**Zinc excess and young leaf metabolites in Amaranthus caudatus**

Hydroponic Amaranthus caudatus plants received 300 µmol/L zinc sulfate in their nutrient solution for one week before harvest at seven weeks; controls were left untreated. Young leaves were analysed by untargeted GC-MS after methoxyamine/MSTFA derivatization. Excess zinc taken up by roots is partly transported to shoots, where it can cause oxidative stress.

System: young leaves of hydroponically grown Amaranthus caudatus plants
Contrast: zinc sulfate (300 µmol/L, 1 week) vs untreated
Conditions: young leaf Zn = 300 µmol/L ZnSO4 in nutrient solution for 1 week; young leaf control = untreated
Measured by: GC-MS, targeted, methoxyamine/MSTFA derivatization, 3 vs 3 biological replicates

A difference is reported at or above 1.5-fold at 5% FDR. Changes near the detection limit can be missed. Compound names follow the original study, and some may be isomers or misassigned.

Of 19 compounds compared, 2 were higher and 1 lower in “young leaf Zn” than in “young leaf control”.

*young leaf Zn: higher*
Sucrose — 6.2×, 3/3 agree, q=0.04
Glucose — 2.9×, 3/3 agree, q=0.04

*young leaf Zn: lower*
Benzoic acid — 1.7×, 3/3 agree, q=0.04

Few compounds shift in young leaves, and the clearest change is in sugars, with sucrose and glucose rising. Sugar accumulation under metal stress is often linked to impaired phloem export and to osmotic adjustment.